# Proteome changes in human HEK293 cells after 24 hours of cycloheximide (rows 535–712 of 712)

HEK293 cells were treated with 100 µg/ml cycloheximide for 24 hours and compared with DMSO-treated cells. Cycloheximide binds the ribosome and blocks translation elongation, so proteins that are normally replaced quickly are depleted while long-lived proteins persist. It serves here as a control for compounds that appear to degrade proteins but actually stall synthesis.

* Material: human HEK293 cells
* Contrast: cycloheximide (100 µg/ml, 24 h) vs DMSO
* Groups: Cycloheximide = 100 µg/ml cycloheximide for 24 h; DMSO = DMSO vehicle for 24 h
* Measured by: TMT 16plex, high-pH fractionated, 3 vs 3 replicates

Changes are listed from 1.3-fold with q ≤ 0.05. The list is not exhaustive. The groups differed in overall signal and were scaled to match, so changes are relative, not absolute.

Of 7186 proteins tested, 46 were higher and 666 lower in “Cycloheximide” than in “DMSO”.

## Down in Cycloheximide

| gene | description | fold | consistent replicates |
| --- | --- | --- | --- |
| HJURP | Holliday junction recognition protein | 1.4× | 3/3 |
| CHD6 | Chromodomain-helicase-DNA-binding protein 6 | 1.4× | 3/3 |
| MED27 | Mediator of RNA polymerase II transcription subunit 27 | 1.4× | 3/3 |
| AKAP11 | A-kinase anchor protein 11 | 1.4× | 3/3 |
| DCAF8 | DDB1- and CUL4-associated factor 8 | 1.4× | 3/3 |
| MAP7D3 | MAP7 domain-containing protein 3 | 1.4× | 3/3 |
| RANGAP1 | Ran GTPase-activating protein 1 | 1.4× | 3/3 |
| NR2F2/NR2F1 | COUP transcription factor 2 | 1.4× | 3/3 |
| GPRASP2 | G-protein coupled receptor-associated sorting protein 2 | 1.4× | 3/3 |
| JMJD1C | Probable JmjC domain-containing histone demethylation protein 2C | 1.4× | 3/3 |
| YAE1 | Protein YAE1 homolog | 1.4× | 3/3 |
| ITGAV | Integrin alpha-V | 1.4× | 3/3 |
| FEM1B | Protein fem-1 homolog B | 1.4× | 3/3 |
| CD151 | CD151 antigen | 1.4× | 3/3 |
| SUPT7L | STAGA complex 65 subunit gamma | 1.4× | 3/3 |
| IPO8 | Importin-8 | 1.4× | 3/3 |
| SENP6 | Sentrin-specific protease 6 | 1.4× | 3/3 |
| DCAF10 | DDB1- and CUL4-associated factor 10 | 1.4× | 3/3 |
| SESTD1 | SEC14 domain and spectrin repeat-containing protein 1 | 1.4× | 3/3 |
| SESN2 | Sestrin-2 | 1.4× | 3/3 |
| CCNB1 | G2/mitotic-specific cyclin-B1 | 1.4× | 3/3 |
| COL4A2 | Collagen alpha-2(IV) chain | 1.4× | 3/3 |
| TLE5 | TLE family member 5 | 1.4× | 3/3 |
| BCORL1 | BCL-6 corepressor-like protein 1 | 1.4× | 3/3 |
| CLN3 | Battenin | 1.4× | 3/3 |
| SQLE | Squalene monooxygenase | 1.4× | 3/3 |
| SKP1 | S-phase kinase-associated protein 1 | 1.4× | 3/3 |
| OTUD5 | OTU domain-containing protein 5 | 1.4× | 3/3 |
| CDCA2 | Cell division cycle-associated protein 2 | 1.4× | 3/3 |
| FIRRM | FIGNL1-interacting regulator of recombination and mitosis | 1.4× | 3/3 |
| BCKDK | Branched-chain alpha-ketoacid dehydrogenase kinase | 1.4× | 3/3 |
| GATAD2B | Transcriptional repressor p66-beta | 1.4× | 3/3 |
| IFRD1 | Interferon-related developmental regulator 1 | 1.4× | 3/3 |
| RBM41 | RNA-binding protein 41 | 1.4× | 3/3 |
| ARL6IP4 | ADP-ribosylation factor-like protein 6-interacting protein 4 | 1.4× | 3/3 |
| ZNF385A | Zinc finger protein 385A | 1.4× | 3/3 |
| GLRX2 | Glutaredoxin-2, mitochondrial | 1.4× | 3/3 |
| PLEKHG1 | Pleckstrin homology domain-containing family G member 1 | 1.4× | 3/3 |
| ZMYND11 | Zinc finger MYND domain-containing protein 11 | 1.4× | 3/3 |
| HMMR | Hyaluronan mediated motility receptor | 1.4× | 3/3 |
| YME1L1 | ATP-dependent zinc metalloprotease YME1L1 | 1.4× | 3/3 |
| KNL1 | Outer kinetochore KNL1 complex subunit KNL1 | 1.4× | 3/3 |
| SLC38A10 | Solute carrier family 38 member 10 | 1.4× | 3/3 |
| NSD1 | Histone-lysine N-methyltransferase, H3 lysine-36 specific | 1.4× | 3/3 |
| POLR2D | DNA-directed RNA polymerase II subunit RPB4 | 1.4× | 3/3 |
| CPTP | Ceramide-1-phosphate transfer protein | 1.4× | 3/3 |
| POLR2A | DNA-directed RNA polymerase II subunit RPB1 | 1.4× | 3/3 |
| SALL2 | Sal-like protein 2 | 1.4× | 3/3 |
| POLR2G | DNA-directed RNA polymerase II subunit RPB7 | 1.4× | 3/3 |
| MKI67 | Proliferation marker protein Ki-67 | 1.4× | 3/3 |
| IFFO1/IFFO2 | Non-homologous end joining factor IFFO1 | 1.4× | 3/3 |
| CDR2L | Cerebellar degeneration-related protein 2-like | 1.4× | 3/3 |
| NUS1 | Dehydrodolichyl diphosphate synthase complex subunit NUS1 | 1.4× | 3/3 |
| ASPM | Abnormal spindle-like microcephaly-associated protein | 1.4× | 3/3 |
| DDX56 | Probable ATP-dependent RNA helicase DDX56 | 1.4× | 3/3 |
| NCBP2AS2 | Protein NCBP2AS2 | 1.4× | 3/3 |
| HIGD2A | HIG1 domain family member 2A, mitochondrial | 1.4× | 3/3 |
| LONP2 | Lon protease homolog 2, peroxisomal | 1.4× | 3/3 |
| HOXB4 | Homeobox protein Hox-B4 | 1.4× | 3/3 |
| COX6B1 | Cytochrome c oxidase subunit 6B1 | 1.4× | 3/3 |
| EDEM3 | ER degradation-enhancing alpha-mannosidase-like protein 3 | 1.4× | 3/3 |
| TTK | Dual specificity protein kinase TTK | 1.4× | 3/3 |
| PRCP | Lysosomal Pro-X carboxypeptidase | 1.4× | 3/3 |
| GRB2 | Growth factor receptor-bound protein 2 | 1.4× | 3/3 |
| SMAD5 | Mothers against decapentaplegic homolog 5 | 1.4× | 3/3 |
| WASHC3 | WASH complex subunit 3 | 1.4× | 3/3 |
| HMGCS1 | Hydroxymethylglutaryl-CoA synthase, cytoplasmic | 1.4× | 3/3 |
| POU3F2 | POU domain, class 3, transcription factor 2 | 1.4× | 3/3 |
| MSL3 | MSL complex subunit 3 | 1.4× | 3/3 |
| GTSE1 | G2 and S phase-expressed protein 1 | 1.4× | 3/3 |
| ESCO2 | N-acetyltransferase ESCO2 | 1.4× | 3/3 |
| STXBP4 | Syntaxin-binding protein 4 | 1.4× | 3/3 |
| MAP9 | Microtubule-associated protein 9 | 1.4× | 3/3 |
| NTN1 | Netrin-1 | 1.4× | 3/3 |
| MND1 | Meiotic nuclear division protein 1 homolog | 1.4× | 3/3 |
| KPNA2 | Importin subunit alpha-1 | 1.4× | 3/3 |
| RACGAP1 | Rac GTPase-activating protein 1 | 1.3× | 3/3 |
| PHF23 | PHD finger protein 23 | 1.3× | 3/3 |
| ULBP2/RAET1L/RAET1G | UL16-binding protein 2 | 1.3× | 3/3 |
| C5orf24 | UPF0461 protein C5orf24 | 1.3× | 3/3 |
| BUD23 | 18S rRNA (guanine-N(7))-methyltransferase | 1.3× | 3/3 |
| DHX8 | ATP-dependent RNA helicase DHX8 | 1.3× | 3/3 |
| CLK1/CLK4 | Dual specificity protein kinase CLK1 | 1.3× | 3/3 |
| CDC25C | M-phase inducer phosphatase 3 | 1.3× | 3/3 |
| CD81 | CD81 antigen | 1.3× | 3/3 |
| TWSG1 | Twisted gastrulation protein homolog 1 | 1.3× | 3/3 |
| BORCS7 | BLOC-1-related complex subunit 7 | 1.3× | 3/3 |
| PAF1 | RNA polymerase II-associated factor 1 homolog | 1.3× | 3/3 |
| AHR | Aryl hydrocarbon receptor | 1.3× | 3/3 |
| DNAJB6 | DnaJ homolog subfamily B member 6 | 1.3× | 3/3 |
| ALKBH6 | Probable RNA/DNA demethylase ALKBH6 | 1.3× | 3/3 |
| TMEM263 | Transmembrane protein 263 | 1.3× | 3/3 |
| SNAP29 | Synaptosomal-associated protein 29 | 1.3× | 3/3 |
| EAF1 | ELL-associated factor 1 | 1.3× | 3/3 |
| FOXO3 | Forkhead box protein O3 | 1.3× | 3/3 |
| PRRC2C | Protein PRRC2C | 1.3× | 3/3 |
| OMA1 | Metalloendopeptidase OMA1, mitochondrial | 1.3× | 3/3 |
| LDB1 | LIM domain-binding protein 1 | 1.3× | 3/3 |
| RXRB | Retinoic acid receptor RXR-beta | 1.3× | 3/3 |
| P3H2 | Prolyl 3-hydroxylase 2 | 1.3× | 3/3 |
| DONSON | Protein downstream neighbor of Son | 1.3× | 3/3 |
| CREG1 | Protein CREG1 | 1.3× | 3/3 |
| ATRN | Attractin | 1.3× | 3/3 |
| ADCY3 | Adenylate cyclase type 3 | 1.3× | 3/3 |
| TEX30 | Testis-expressed protein 30 | 1.3× | 3/3 |
| FOXRED2 | FAD-dependent oxidoreductase domain-containing protein 2 | 1.3× | 3/3 |
| ZMAT2 | Zinc finger matrin-type protein 2 | 1.3× | 3/3 |
| CEP131 | Centrosomal protein of 131 kDa | 1.3× | 3/3 |
| WASH3P/WASH2P/WASH6P/… | Putative WAS protein family homolog 3 | 1.3× | 3/3 |
| CDK5RAP1 | Mitochondrial tRNA methylthiotransferase CDK5RAP1 | 1.3× | 3/3 |
| FIGNL1 | Fidgetin-like protein 1 | 1.3× | 3/3 |
| RBBP4 | Histone-binding protein RBBP4 | 1.3× | 3/3 |
| ANKRD11 | Ankyrin repeat domain-containing protein 11 | 1.3× | 3/3 |
| SMYD3 | Histone-lysine N-methyltransferase SMYD3 | 1.3× | 3/3 |
| MAF1 | Repressor of RNA polymerase III transcription MAF1 homolog | 1.3× | 3/3 |
| MTFR1L | Mitochondrial fission regulator 1-like | 1.3× | 3/3 |
| TRAPPC2/TRAPPC2B | Trafficking protein particle complex subunit 2 | 1.3× | 3/3 |
| SKA3 | Spindle and kinetochore-associated protein 3 | 1.3× | 3/3 |
| MICA | MHC class I polypeptide-related sequence A | 1.3× | 3/3 |
| DLG5 | Disks large homolog 5 | 1.3× | 3/3 |
| POLR2J/POLR2J3/POLR2J2 | DNA-directed RNA polymerase II subunit RPB11-a | 1.3× | 3/3 |
| CGGBP1 | CGG triplet repeat-binding protein 1 | 1.3× | 3/3 |
| SELENOS | Selenoprotein S | 1.3× | 3/3 |
| IK | Protein Red | 1.3× | 3/3 |
| RRM2 | Ribonucleoside-diphosphate reductase subunit M2 | 1.3× | 3/3 |
| SELENOK | Selenoprotein K | 1.3× | 3/3 |
| ISCU | Iron-sulfur cluster assembly enzyme ISCU | 1.3× | 3/3 |
| SLC6A15 | Sodium-dependent neutral amino acid transporter B(0)AT2 | 1.3× | 3/3 |
| SETD7 | Histone-lysine N-methyltransferase SETD7 | 1.3× | 3/3 |
| C16orf87 | UPF0547 protein C16orf87 | 1.3× | 3/3 |
| RPP25L | Ribonuclease P protein subunit p25-like protein | 1.3× | 3/3 |
| OS9 | Protein OS-9 | 1.3× | 3/3 |
| HDAC1 | Histone deacetylase 1 | 1.3× | 3/3 |
| FBXO3 | F-box only protein 3 | 1.3× | 3/3 |
| PMM1 | Phosphomannomutase 1 | 1.3× | 3/3 |
| GDAP2 | Ganglioside-induced differentiation-associated protein 2 | 1.3× | 3/3 |
| TTC9C | Tetratricopeptide repeat protein 9C | 1.3× | 3/3 |
| NDUFB11 | NADH dehydrogenase [ubiquinone] 1 beta subcomplex subunit 11, mitochondrial | 1.3× | 3/3 |
| RAD51C | DNA repair protein RAD51 homolog 3 | 1.3× | 3/3 |
| TAF10 | Transcription initiation factor TFIID subunit 10 | 1.3× | 3/3 |
| MTFR1 | Mitochondrial fission regulator 1 | 1.3× | 3/3 |
| BRAP | BRCA1-associated protein | 1.3× | 3/3 |
| EPHA4 | Ephrin type-A receptor 4 | 1.3× | 3/3 |
| RBM5 | RNA-binding protein 5 | 1.3× | 3/3 |
| SETMAR | Histone-lysine N-methyltransferase SETMAR | 1.3× | 3/3 |
| BCAM | Basal cell adhesion molecule | 1.3× | 3/3 |
| CHKA | Choline kinase alpha | 1.3× | 3/3 |
| ZBTB10 | Zinc finger and BTB domain-containing protein 10 | 1.3× | 3/3 |
| MICU1 | Calcium uptake protein 1, mitochondrial | 1.3× | 3/3 |
| ING4 | Inhibitor of growth protein 4 | 1.3× | 3/3 |
| HDAC4 | Histone deacetylase 4 | 1.3× | 3/3 |
| RRM1 | Ribonucleoside-diphosphate reductase large subunit | 1.3× | 3/3 |
| ERF | ETS domain-containing transcription factor ERF | 1.3× | 3/3 |
| GOLPH3L | Golgi phosphoprotein 3-like | 1.3× | 3/3 |
| CENPQ | Centromere protein Q | 1.3× | 3/3 |
| KIF23 | Kinesin-like protein KIF23 | 1.3× | 3/3 |
| EEF2K | Eukaryotic elongation factor 2 kinase | 1.3× | 3/3 |
| PRIM2 | DNA primase large subunit | 1.3× | 3/3 |
| PAPOLG | Poly(A) polymerase gamma | 1.3× | 3/3 |
| INTS14 | Integrator complex subunit 14 | 1.3× | 3/3 |
| PYCR2 | Pyrroline-5-carboxylate reductase 2 | 1.3× | 3/3 |
| FKBP8 | Peptidyl-prolyl cis-trans isomerase FKBP8 | 1.3× | 3/3 |
| DHFR | Dihydrofolate reductase | 1.3× | 3/3 |
| AAMP | Angio-associated migratory cell protein | 1.3× | 3/3 |
| CIAO1 | Probable cytosolic iron-sulfur protein assembly protein CIAO1 | 1.3× | 3/3 |
| AKT2 | RAC-beta serine/threonine-protein kinase | 1.3× | 3/3 |
| SLU7 | Pre-mRNA-splicing factor SLU7 | 1.3× | 3/3 |
| REEP1 | Receptor expression-enhancing protein 1 | 1.3× | 3/3 |
| ACTR6 | Actin-related protein 6 | 1.3× | 3/3 |
| BRK1 | Protein BRICK1 | 1.3× | 3/3 |
| STK35 | Serine/threonine-protein kinase 35 | 1.3× | 3/3 |
| CDK1 | Cyclin-dependent kinase 1 | 1.3× | 3/3 |
| BBS2 | BBSome complex member BBS2 | 1.3× | 3/3 |
| ZNF292 | Zinc finger protein 292 | 1.3× | 3/3 |
| NFRKB | Nuclear factor related to kappa-B-binding protein | 1.3× | 3/3 |
| TMOD1 | Tropomodulin-1 | 1.3× | 3/3 |
| NKAP | NF-kappa-B-activating protein | 1.3× | 3/3 |
| TRIM24 | Transcription intermediary factor 1-alpha | 1.3× | 3/3 |